== FRYL – FRY like transcription coactivator, Cavia porcellus ==

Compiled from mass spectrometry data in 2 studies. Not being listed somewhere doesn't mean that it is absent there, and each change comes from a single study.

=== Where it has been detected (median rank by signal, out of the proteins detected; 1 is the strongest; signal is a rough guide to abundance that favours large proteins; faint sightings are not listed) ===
- retina [#2000 of 6600 (1 study)]
- choroid [#2200 of 6700 (1 study)]

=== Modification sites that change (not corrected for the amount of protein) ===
- S1973 phosphorylation (XP_023421623.1): left ventricle free wall of guinea pig hearts; aortic constriction plus isoproterenol heart failure vs sham control: 1.7× lower (n=4)
- T1960 phosphorylation (XP_023421623.1): left ventricle free wall of guinea pig hearts; aortic constriction plus isoproterenol heart failure vs sham control: 1.4× lower (n=4)